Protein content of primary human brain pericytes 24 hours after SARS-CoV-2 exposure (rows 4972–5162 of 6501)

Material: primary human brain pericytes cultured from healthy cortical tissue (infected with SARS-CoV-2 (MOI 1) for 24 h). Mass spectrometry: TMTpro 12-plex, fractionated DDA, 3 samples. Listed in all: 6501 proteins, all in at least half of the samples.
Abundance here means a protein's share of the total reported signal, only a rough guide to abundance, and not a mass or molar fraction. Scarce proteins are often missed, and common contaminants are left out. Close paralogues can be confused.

{"Rank": 4972, "Gene": "MRPS21", "Protein": "Small ribosomal subunit protein bS21m", "Abundance (ppm)": 8.7}
{"Rank": 4973, "Gene": "TMEM131", "Protein": "Transmembrane protein 131", "Abundance (ppm)": 8.7}
{"Rank": 4974, "Gene": "TOR1B", "Protein": "Torsin-1B", "Abundance (ppm)": 8.7}
{"Rank": 4975, "Gene": "GMEB1", "Protein": "Glucocorticoid modulatory element-binding protein 1", "Abundance (ppm)": 8.7}
{"Rank": 4976, "Gene": "TCAF1", "Protein": "TRPM8 channel-associated factor 1", "Abundance (ppm)": 8.7}
{"Rank": 4977, "Gene": "COMMD4", "Protein": "COMM domain-containing protein 4", "Abundance (ppm)": 8.7}
{"Rank": 4978, "Gene": "NR3C1", "Protein": "Glucocorticoid receptor", "Abundance (ppm)": 8.7}
{"Rank": 4979, "Gene": "PISD", "Protein": "Phosphatidylserine decarboxylase proenzyme, mitochondrial", "Abundance (ppm)": 8.7}
{"Rank": 4980, "Gene": "PRMT9", "Protein": "Protein arginine N-methyltransferase 9", "Abundance (ppm)": 8.7}
{"Rank": 4981, "Gene": "KIF3A", "Protein": "Kinesin-like protein KIF3A", "Abundance (ppm)": 8.7}
{"Rank": 4982, "Gene": "AFAP1", "Protein": "Actin filament-associated protein 1", "Abundance (ppm)": 8.6}
{"Rank": 4983, "Gene": "PLEKHF2", "Protein": "Pleckstrin homology domain-containing family F member 2", "Abundance (ppm)": 8.6}
{"Rank": 4984, "Gene": "NR2C2AP", "Protein": "Nuclear receptor 2C2-associated protein", "Abundance (ppm)": 8.6}
{"Rank": 4985, "Gene": "FHIP1B", "Protein": "FHF complex subunit HOOK-interacting protein 1B", "Abundance (ppm)": 8.6}
{"Rank": 4986, "Gene": "SH3BP4", "Protein": "SH3 domain-binding protein 4", "Abundance (ppm)": 8.6}
{"Rank": 4987, "Gene": "MINDY1", "Protein": "Ubiquitin carboxyl-terminal hydrolase MINDY-1", "Abundance (ppm)": 8.6}
{"Rank": 4988, "Gene": "RAB43", "Protein": "Ras-related protein Rab-43", "Abundance (ppm)": 8.6}
{"Rank": 4989, "Gene": "ZDHHC13", "Protein": "Palmitoyltransferase ZDHHC13", "Abundance (ppm)": 8.6}
{"Rank": 4990, "Gene": "MYO5B", "Protein": "Unconventional myosin-Vb", "Abundance (ppm)": 8.6}
{"Rank": 4991, "Gene": "GULP1", "Protein": "PTB domain-containing engulfment adapter protein 1", "Abundance (ppm)": 8.6}
{"Rank": 4992, "Gene": "DDHD2", "Protein": "Triacylglycerol hydrolase DDHD2", "Abundance (ppm)": 8.6}
{"Rank": 4993, "Gene": "SELENOS", "Protein": "Selenoprotein S", "Abundance (ppm)": 8.6}
{"Rank": 4994, "Gene": "RIOX1", "Protein": "Ribosomal oxygenase 1", "Abundance (ppm)": 8.6}
{"Rank": 4995, "Gene": "GNB4", "Protein": "Guanine nucleotide-binding protein subunit beta-4", "Abundance (ppm)": 8.6}
{"Rank": 4996, "Gene": "CD99", "Protein": "CD99 antigen", "Abundance (ppm)": 8.6}
{"Rank": 4997, "Gene": "CSAD", "Protein": "Cysteine sulfinic acid decarboxylase", "Abundance (ppm)": 8.6}
{"Rank": 4998, "Gene": "PARL", "Protein": "Presenilin-associated rhomboid-like protein, mitochondrial", "Abundance (ppm)": 8.5}
{"Rank": 4999, "Gene": "CTIF", "Protein": "CBP80/20-dependent translation initiation factor", "Abundance (ppm)": 8.5}
{"Rank": 5000, "Gene": "HSD17B7", "Protein": "3-keto-steroid reductase/17-beta-hydroxysteroid dehydrogenase 7", "Abundance (ppm)": 8.5}
{"Rank": 5001, "Gene": "ASCC1", "Protein": "Activating signal cointegrator 1 complex subunit 1", "Abundance (ppm)": 8.5}
{"Rank": 5002, "Gene": "SPDL1", "Protein": "Protein Spindly", "Abundance (ppm)": 8.5}
{"Rank": 5003, "Gene": "RAP2C", "Protein": "Ras-related protein Rap-2c", "Abundance (ppm)": 8.5}
{"Rank": 5004, "Gene": "GPX1", "Protein": "Glutathione peroxidase 1", "Abundance (ppm)": 8.5}
{"Rank": 5005, "Gene": "BABAM2", "Protein": "BRISC and BRCA1-A complex member 2", "Abundance (ppm)": 8.5}
{"Rank": 5006, "Gene": "TRMT61A", "Protein": "tRNA (adenine(58)-N(1))-methyltransferase catalytic subunit TRMT61A", "Abundance (ppm)": 8.5}
{"Rank": 5007, "Gene": "CAMKK2", "Protein": "Calcium/calmodulin-dependent protein kinase kinase 2", "Abundance (ppm)": 8.5}
{"Rank": 5008, "Gene": "SAA2", "Protein": "Serum amyloid A-2 protein", "Abundance (ppm)": 8.5}
{"Rank": 5009, "Gene": "ST3GAL4", "Protein": "CMP-N-acetylneuraminate-beta-galactosamide-alpha-2,3-sialyltransferase 4", "Abundance (ppm)": 8.5}
{"Rank": 5010, "Gene": "MT1X", "Protein": "Metallothionein-1X", "Abundance (ppm)": 8.5}
{"Rank": 5011, "Gene": "ANKIB1", "Protein": "Ankyrin repeat and IBR domain-containing protein 1", "Abundance (ppm)": 8.5}
{"Rank": 5012, "Gene": "GORAB", "Protein": "RAB6-interacting golgin", "Abundance (ppm)": 8.5}
{"Rank": 5013, "Gene": "TDRD7", "Protein": "Tudor domain-containing protein 7", "Abundance (ppm)": 8.5}
{"Rank": 5014, "Gene": "CHM", "Protein": "Rab proteins geranylgeranyltransferase component A 1", "Abundance (ppm)": 8.5}
{"Rank": 5015, "Gene": "MSL1", "Protein": "Male-specific lethal 1 homolog", "Abundance (ppm)": 8.5}
{"Rank": 5016, "Gene": "C15orf40", "Protein": "UPF0235 protein C15orf40", "Abundance (ppm)": 8.5}
{"Rank": 5017, "Gene": "PFKFB3", "Protein": "6-phosphofructo-2-kinase/fructose-2,6-bisphosphatase 3", "Abundance (ppm)": 8.4}
{"Rank": 5018, "Gene": "CAMSAP2", "Protein": "Calmodulin-regulated spectrin-associated protein 2", "Abundance (ppm)": 8.4}
{"Rank": 5019, "Gene": "GALNT6", "Protein": "Polypeptide N-acetylgalactosaminyltransferase 6", "Abundance (ppm)": 8.4}
{"Rank": 5020, "Gene": "GSDMA", "Protein": "Gasdermin-A", "Abundance (ppm)": 8.4}
{"Rank": 5021, "Gene": "LPIN3", "Protein": "Phosphatidate phosphatase LPIN3", "Abundance (ppm)": 8.4}
{"Rank": 5022, "Gene": "FITM2", "Protein": "Acyl-coenzyme A diphosphatase FITM2", "Abundance (ppm)": 8.4}
{"Rank": 5023, "Gene": "HMGCS1", "Protein": "Hydroxymethylglutaryl-CoA synthase, cytoplasmic", "Abundance (ppm)": 8.4}
{"Rank": 5024, "Gene": "SLC26A2", "Protein": "Sulfate transporter", "Abundance (ppm)": 8.4}
{"Rank": 5025, "Gene": "IGFBP3", "Protein": "Insulin-like growth factor-binding protein 3", "Abundance (ppm)": 8.4}
{"Rank": 5026, "Gene": "POLR1G", "Protein": "DNA-directed RNA polymerase I subunit RPA34", "Abundance (ppm)": 8.4}
{"Rank": 5027, "Gene": "SIPA1L3", "Protein": "Signal-induced proliferation-associated 1-like protein 3", "Abundance (ppm)": 8.4}
{"Rank": 5028, "Gene": "AZI2", "Protein": "5-azacytidine-induced protein 2", "Abundance (ppm)": 8.3}
{"Rank": 5029, "Gene": "AP4M1", "Protein": "AP-4 complex subunit mu-1", "Abundance (ppm)": 8.3}
{"Rank": 5030, "Gene": "AFF4", "Protein": "AF4/FMR2 family member 4", "Abundance (ppm)": 8.3}
{"Rank": 5031, "Gene": "MED14", "Protein": "Mediator of RNA polymerase II transcription subunit 14", "Abundance (ppm)": 8.3}
{"Rank": 5032, "Gene": "MED8", "Protein": "Mediator of RNA polymerase II transcription subunit 8", "Abundance (ppm)": 8.3}
{"Rank": 5033, "Gene": "POLR2I", "Protein": "DNA-directed RNA polymerase II subunit RPB9", "Abundance (ppm)": 8.3}
{"Rank": 5034, "Gene": "ARB2A", "Protein": "Cotranscriptional regulator ARB2A", "Abundance (ppm)": 8.3}
{"Rank": 5035, "Gene": "WASF3", "Protein": "Actin-binding protein WASF3", "Abundance (ppm)": 8.3}
{"Rank": 5036, "Gene": "TRIM3", "Protein": "Tripartite motif-containing protein 3", "Abundance (ppm)": 8.3}
{"Rank": 5037, "Gene": "LRIF1", "Protein": "Ligand-dependent nuclear receptor-interacting factor 1", "Abundance (ppm)": 8.3}
{"Rank": 5038, "Gene": "TDRD3", "Protein": "Tudor domain-containing protein 3", "Abundance (ppm)": 8.3}
{"Rank": 5039, "Gene": "GPRIN1", "Protein": "G protein-regulated inducer of neurite outgrowth 1", "Abundance (ppm)": 8.3}
{"Rank": 5040, "Gene": "GALNT10", "Protein": "Polypeptide N-acetylgalactosaminyltransferase 10", "Abundance (ppm)": 8.3}
{"Rank": 5041, "Gene": "BRAP", "Protein": "BRCA1-associated protein", "Abundance (ppm)": 8.3}
{"Rank": 5042, "Gene": "MDN1", "Protein": "Midasin", "Abundance (ppm)": 8.3}
{"Rank": 5043, "Gene": "KATNAL1", "Protein": "Katanin p60 ATPase-containing subunit A-like 1", "Abundance (ppm)": 8.3}
{"Rank": 5044, "Gene": "SIK3", "Protein": "Serine/threonine-protein kinase SIK3", "Abundance (ppm)": 8.2}
{"Rank": 5045, "Gene": "CACTIN", "Protein": "Splicing factor Cactin", "Abundance (ppm)": 8.2}
{"Rank": 5046, "Gene": "BTN3A1", "Protein": "Butyrophilin subfamily 3 member A1", "Abundance (ppm)": 8.2}
{"Rank": 5047, "Gene": "POLG2", "Protein": "DNA polymerase subunit gamma-2", "Abundance (ppm)": 8.2}
{"Rank": 5048, "Gene": "ATP5PF", "Protein": "ATP synthase peripheral stalk subunit F6, mitochondrial", "Abundance (ppm)": 8.2}
{"Rank": 5049, "Gene": "SRC", "Protein": "Proto-oncogene tyrosine-protein kinase Src", "Abundance (ppm)": 8.2}
{"Rank": 5050, "Gene": "SLC12A6", "Protein": "Solute carrier family 12 member 6", "Abundance (ppm)": 8.2}
{"Rank": 5051, "Gene": "MED18", "Protein": "Mediator of RNA polymerase II transcription subunit 18", "Abundance (ppm)": 8.2}
{"Rank": 5052, "Gene": "IQSEC1", "Protein": "IQ motif and SEC7 domain-containing protein 1", "Abundance (ppm)": 8.2}
{"Rank": 5053, "Gene": "RPP38", "Protein": "Ribonuclease P protein subunit p38", "Abundance (ppm)": 8.2}
{"Rank": 5054, "Gene": "JPH2", "Protein": "Junctophilin-2", "Abundance (ppm)": 8.2}
{"Rank": 5055, "Gene": "CDK7", "Protein": "Cyclin-dependent kinase 7", "Abundance (ppm)": 8.1}
{"Rank": 5056, "Gene": "AMOTL2", "Protein": "Angiomotin-like protein 2", "Abundance (ppm)": 8.1}
{"Rank": 5057, "Gene": "LONP2", "Protein": "Lon protease homolog 2, peroxisomal", "Abundance (ppm)": 8.1}
{"Rank": 5058, "Gene": "INTS15", "Protein": "Integrator complex subunit 15", "Abundance (ppm)": 8.1}
{"Rank": 5059, "Gene": "MLF2", "Protein": "Myeloid leukemia factor 2", "Abundance (ppm)": 8.1}
{"Rank": 5060, "Gene": "KIAA1191", "Protein": "Putative monooxygenase p33MONOX", "Abundance (ppm)": 8.1}
{"Rank": 5061, "Gene": "RNF220", "Protein": "E3 ubiquitin-protein ligase RNF220", "Abundance (ppm)": 8.1}
{"Rank": 5062, "Gene": "USP34", "Protein": "Ubiquitin carboxyl-terminal hydrolase 34", "Abundance (ppm)": 8.1}
{"Rank": 5063, "Gene": "DNASE1L1", "Protein": "Deoxyribonuclease-1-like 1", "Abundance (ppm)": 8.1}
{"Rank": 5064, "Gene": "NT5C3B", "Protein": "7-methylguanosine phosphate-specific 5'-nucleotidase", "Abundance (ppm)": 8.1}
{"Rank": 5065, "Gene": "MLKL", "Protein": "Mixed lineage kinase domain-like protein", "Abundance (ppm)": 8.1}
{"Rank": 5066, "Gene": "RBM15B", "Protein": "Putative RNA-binding protein 15B", "Abundance (ppm)": 8.1}
{"Rank": 5067, "Gene": "RILPL2", "Protein": "RILP-like protein 2", "Abundance (ppm)": 8.1}
{"Rank": 5068, "Gene": "TBC1D22A", "Protein": "TBC1 domain family member 22A", "Abundance (ppm)": 8.1}
{"Rank": 5069, "Gene": "TIMM17A", "Protein": "Mitochondrial import inner membrane translocase subunit Tim17-A", "Abundance (ppm)": 8.1}
{"Rank": 5070, "Gene": "ABCB10", "Protein": "ATP-binding cassette sub-family B member 10, mitochondrial", "Abundance (ppm)": 8.1}
{"Rank": 5071, "Gene": "TEAD1", "Protein": "Transcriptional enhancer factor TEF-1", "Abundance (ppm)": 8.1}
{"Rank": 5072, "Gene": "HIP1R", "Protein": "Huntingtin-interacting protein 1-related protein", "Abundance (ppm)": 8.1}
{"Rank": 5073, "Gene": "ZZZ3", "Protein": "ZZ-type zinc finger-containing protein 3", "Abundance (ppm)": 8}
{"Rank": 5074, "Gene": "ECM1", "Protein": "Extracellular matrix protein 1", "Abundance (ppm)": 8}
{"Rank": 5075, "Gene": "MED17", "Protein": "Mediator of RNA polymerase II transcription subunit 17", "Abundance (ppm)": 8}
{"Rank": 5076, "Gene": "STK38L", "Protein": "Serine/threonine-protein kinase 38-like", "Abundance (ppm)": 8}
{"Rank": 5077, "Gene": "SYNGR1", "Protein": "Synaptogyrin-1", "Abundance (ppm)": 8}
{"Rank": 5078, "Gene": "TFB1M", "Protein": "Dimethyladenosine transferase 1, mitochondrial", "Abundance (ppm)": 8}
{"Rank": 5079, "Gene": "FTSJ1", "Protein": "tRNA (cytidine(32)/guanosine(34)-2'-O)-methyltransferase", "Abundance (ppm)": 8}
{"Rank": 5080, "Gene": "NSMCE1", "Protein": "Non-structural maintenance of chromosomes element 1 homolog", "Abundance (ppm)": 8}
{"Rank": 5081, "Gene": "NMRAL1", "Protein": "NmrA-like family domain-containing protein 1", "Abundance (ppm)": 8}
{"Rank": 5082, "Gene": "GLE1", "Protein": "mRNA export factor GLE1", "Abundance (ppm)": 8}
{"Rank": 5083, "Gene": "SLC41A3", "Protein": "Solute carrier family 41 member 3", "Abundance (ppm)": 8}
{"Rank": 5084, "Gene": "MSMO1", "Protein": "Methylsterol monooxygenase 1", "Abundance (ppm)": 7.9}
{"Rank": 5085, "Gene": "PIEZO1", "Protein": "Piezo-type mechanosensitive ion channel component 1", "Abundance (ppm)": 7.9}
{"Rank": 5086, "Gene": "TXNDC11", "Protein": "Thioredoxin domain-containing protein 11", "Abundance (ppm)": 7.9}
{"Rank": 5087, "Gene": "PRKD2", "Protein": "Serine/threonine-protein kinase D2", "Abundance (ppm)": 7.9}
{"Rank": 5088, "Gene": "CAMK2G", "Protein": "Calcium/calmodulin-dependent protein kinase type II subunit gamma", "Abundance (ppm)": 7.9}
{"Rank": 5089, "Gene": "PRKRIP1", "Protein": "PRKR-interacting protein 1", "Abundance (ppm)": 7.9}
{"Rank": 5090, "Gene": "PPIL2", "Protein": "RING-type E3 ubiquitin-protein ligase PPIL2", "Abundance (ppm)": 7.9}
{"Rank": 5091, "Gene": "IP6K1", "Protein": "Inositol hexakisphosphate kinase 1", "Abundance (ppm)": 7.9}
{"Rank": 5092, "Gene": "CNOT7", "Protein": "CCR4-NOT transcription complex subunit 7", "Abundance (ppm)": 7.9}
{"Rank": 5093, "Gene": "ERI1", "Protein": "3'-5' exoribonuclease 1", "Abundance (ppm)": 7.9}
{"Rank": 5094, "Gene": "FCGRT", "Protein": "IgG receptor FcRn large subunit p51", "Abundance (ppm)": 7.9}
{"Rank": 5095, "Gene": "PIP5K1A", "Protein": "Phosphatidylinositol 4-phosphate 5-kinase type-1 alpha", "Abundance (ppm)": 7.9}
{"Rank": 5096, "Gene": "HYPK", "Protein": "Huntingtin-interacting protein K", "Abundance (ppm)": 7.9}
{"Rank": 5097, "Gene": "FAM133B", "Protein": "Protein FAM133B", "Abundance (ppm)": 7.8}
{"Rank": 5098, "Gene": "ACAD8", "Protein": "Isobutyryl-CoA dehydrogenase, mitochondrial", "Abundance (ppm)": 7.8}
{"Rank": 5099, "Gene": "PRKACB", "Protein": "cAMP-dependent protein kinase catalytic subunit beta", "Abundance (ppm)": 7.8}
{"Rank": 5100, "Gene": "RAB33B", "Protein": "Ras-related protein Rab-33B", "Abundance (ppm)": 7.8}
{"Rank": 5101, "Gene": "SLC7A1", "Protein": "High affinity cationic amino acid transporter 1", "Abundance (ppm)": 7.8}
{"Rank": 5102, "Gene": "CDH4", "Protein": "Cadherin-4", "Abundance (ppm)": 7.8}
{"Rank": 5103, "Gene": "PAK4", "Protein": "Serine/threonine-protein kinase PAK 4", "Abundance (ppm)": 7.8}
{"Rank": 5104, "Gene": "MTERF4", "Protein": "Transcription termination factor 4, mitochondrial", "Abundance (ppm)": 7.8}
{"Rank": 5105, "Gene": "ALDH3B1", "Protein": "Aldehyde dehydrogenase family 3 member B1", "Abundance (ppm)": 7.8}
{"Rank": 5106, "Gene": "FPGT", "Protein": "Fucose-1-phosphate guanylyltransferase", "Abundance (ppm)": 7.8}
{"Rank": 5107, "Gene": "MOB2", "Protein": "MOB kinase activator 2", "Abundance (ppm)": 7.8}
{"Rank": 5108, "Gene": "COA6", "Protein": "Cytochrome c oxidase assembly factor 6 homolog", "Abundance (ppm)": 7.8}
{"Rank": 5109, "Gene": "HAUS7", "Protein": "HAUS augmin-like complex subunit 7", "Abundance (ppm)": 7.8}
{"Rank": 5110, "Gene": "CFD", "Protein": "Complement factor D", "Abundance (ppm)": 7.8}
{"Rank": 5111, "Gene": "MED4", "Protein": "Mediator of RNA polymerase II transcription subunit 4", "Abundance (ppm)": 7.8}
{"Rank": 5112, "Gene": "MAN2C1", "Protein": "Alpha-mannosidase 2C1", "Abundance (ppm)": 7.7}
{"Rank": 5113, "Gene": "ACSS3", "Protein": "Acyl-CoA synthetase short-chain family member 3, mitochondrial", "Abundance (ppm)": 7.7}
{"Rank": 5114, "Gene": "MED25", "Protein": "Mediator of RNA polymerase II transcription subunit 25", "Abundance (ppm)": 7.7}
{"Rank": 5115, "Gene": "N4BP1", "Protein": "NEDD4-binding protein 1", "Abundance (ppm)": 7.7}
{"Rank": 5116, "Gene": "BGN", "Protein": "Biglycan", "Abundance (ppm)": 7.7}
{"Rank": 5117, "Gene": "SIRT1", "Protein": "NAD-dependent protein deacetylase sirtuin-1", "Abundance (ppm)": 7.7}
{"Rank": 5118, "Gene": "ZSWIM8", "Protein": "Zinc finger SWIM domain-containing protein 8", "Abundance (ppm)": 7.7}
{"Rank": 5119, "Gene": "TPCN1", "Protein": "Two pore channel protein 1", "Abundance (ppm)": 7.7}
{"Rank": 5120, "Gene": "PTPN14", "Protein": "Tyrosine-protein phosphatase non-receptor type 14", "Abundance (ppm)": 7.7}
{"Rank": 5121, "Gene": "ISG20L2", "Protein": "Interferon-stimulated 20 kDa exonuclease-like 2", "Abundance (ppm)": 7.7}
{"Rank": 5122, "Gene": "MCL1", "Protein": "Induced myeloid leukemia cell differentiation protein Mcl-1", "Abundance (ppm)": 7.7}
{"Rank": 5123, "Gene": "EBP", "Protein": "3-beta-hydroxysteroid-Delta(8),Delta(7)-isomerase", "Abundance (ppm)": 7.6}
{"Rank": 5124, "Gene": "GET1", "Protein": "Guided entry of tail-anchored proteins factor 1", "Abundance (ppm)": 7.6}
{"Rank": 5125, "Gene": "BCAR1", "Protein": "Breast cancer anti-estrogen resistance protein 1", "Abundance (ppm)": 7.6}
{"Rank": 5126, "Gene": "ELL", "Protein": "RNA polymerase II elongation factor ELL", "Abundance (ppm)": 7.6}
{"Rank": 5127, "Gene": "MAPK9", "Protein": "Mitogen-activated protein kinase 9", "Abundance (ppm)": 7.6}
{"Rank": 5128, "Gene": "BLTP3B", "Protein": "Bridge-like lipid transfer protein family member 3B", "Abundance (ppm)": 7.6}
{"Rank": 5129, "Gene": "EMC4", "Protein": "ER membrane protein complex subunit 4", "Abundance (ppm)": 7.6}
{"Rank": 5130, "Gene": "BTBD2", "Protein": "BTB/POZ domain-containing protein 2", "Abundance (ppm)": 7.6}
{"Rank": 5131, "Gene": "KIF1B", "Protein": "Kinesin-like protein KIF1B", "Abundance (ppm)": 7.6}
{"Rank": 5132, "Gene": "HINT3", "Protein": "Adenosine 5'-monophosphoramidase HINT3", "Abundance (ppm)": 7.6}
{"Rank": 5133, "Gene": "GGA1", "Protein": "ADP-ribosylation factor-binding protein GGA1", "Abundance (ppm)": 7.5}
{"Rank": 5134, "Gene": "PCDH9", "Protein": "Protocadherin-9", "Abundance (ppm)": 7.5}
{"Rank": 5135, "Gene": "LRRC1", "Protein": "Leucine-rich repeat-containing protein 1", "Abundance (ppm)": 7.5}
{"Rank": 5136, "Gene": "KIF23", "Protein": "Kinesin-like protein KIF23", "Abundance (ppm)": 7.5}
{"Rank": 5137, "Gene": "GPATCH11", "Protein": "G patch domain-containing protein 11", "Abundance (ppm)": 7.5}
{"Rank": 5138, "Gene": "SHKBP1", "Protein": "SH3KBP1-binding protein 1", "Abundance (ppm)": 7.5}
{"Rank": 5139, "Gene": "DRAM2", "Protein": "DNA damage-regulated autophagy modulator protein 2", "Abundance (ppm)": 7.5}
{"Rank": 5140, "Gene": "PRKAR1B", "Protein": "cAMP-dependent protein kinase type I-beta regulatory subunit", "Abundance (ppm)": 7.5}
{"Rank": 5141, "Gene": "PIP4P2", "Protein": "Type 2 phosphatidylinositol 4,5-bisphosphate 4-phosphatase", "Abundance (ppm)": 7.5}
{"Rank": 5142, "Gene": "POLR3F", "Protein": "DNA-directed RNA polymerase III subunit RPC6", "Abundance (ppm)": 7.5}
{"Rank": 5143, "Gene": "ING4", "Protein": "Inhibitor of growth protein 4", "Abundance (ppm)": 7.5}
{"Rank": 5144, "Gene": "ENOSF1", "Protein": "Mitochondrial enolase superfamily member 1", "Abundance (ppm)": 7.5}
{"Rank": 5145, "Gene": "RBL2", "Protein": "Retinoblastoma-like protein 2", "Abundance (ppm)": 7.5}
{"Rank": 5146, "Gene": "RMC1", "Protein": "Regulator of MON1-CCZ1 complex", "Abundance (ppm)": 7.4}
{"Rank": 5147, "Gene": "SARDH", "Protein": "Sarcosine dehydrogenase, mitochondrial", "Abundance (ppm)": 7.4}
{"Rank": 5148, "Gene": "PGS1", "Protein": "CDP-diacylglycerol--glycerol-3-phosphate 3-phosphatidyltransferase, mitochondrial", "Abundance (ppm)": 7.4}
{"Rank": 5149, "Gene": "MRM3", "Protein": "rRNA methyltransferase 3, mitochondrial", "Abundance (ppm)": 7.4}
{"Rank": 5150, "Gene": "MAPKAP1", "Protein": "Target of rapamycin complex 2 subunit MAPKAP1", "Abundance (ppm)": 7.4}
{"Rank": 5151, "Gene": "HEMK2", "Protein": "Methyltransferase HEMK2", "Abundance (ppm)": 7.4}
{"Rank": 5152, "Gene": "IGSF8", "Protein": "Immunoglobulin superfamily member 8", "Abundance (ppm)": 7.4}
{"Rank": 5153, "Gene": "OGFOD1", "Protein": "Prolyl 3-hydroxylase OGFOD1", "Abundance (ppm)": 7.4}
{"Rank": 5154, "Gene": "NFATC2IP", "Protein": "NFATC2-interacting protein", "Abundance (ppm)": 7.4}
{"Rank": 5155, "Gene": "RPS6KB1", "Protein": "Ribosomal protein S6 kinase beta-1", "Abundance (ppm)": 7.4}
{"Rank": 5156, "Gene": "POLR3GL", "Protein": "DNA-directed RNA polymerase III subunit RPC7-like", "Abundance (ppm)": 7.4}
{"Rank": 5157, "Gene": "TFEB", "Protein": "Transcription factor EB", "Abundance (ppm)": 7.4}
{"Rank": 5158, "Gene": "SIRT2", "Protein": "NAD-dependent protein deacetylase sirtuin-2", "Abundance (ppm)": 7.4}
{"Rank": 5159, "Gene": "TYMS", "Protein": "Thymidylate synthase", "Abundance (ppm)": 7.4}
{"Rank": 5160, "Gene": "FRA10AC1", "Protein": "Protein FRA10AC1", "Abundance (ppm)": 7.4}
{"Rank": 5161, "Gene": "TGFBR1", "Protein": "TGF-beta receptor type-1", "Abundance (ppm)": 7.4}
{"Rank": 5162, "Gene": "SFXN4", "Protein": "Sideroflexin-4", "Abundance (ppm)": 7.3}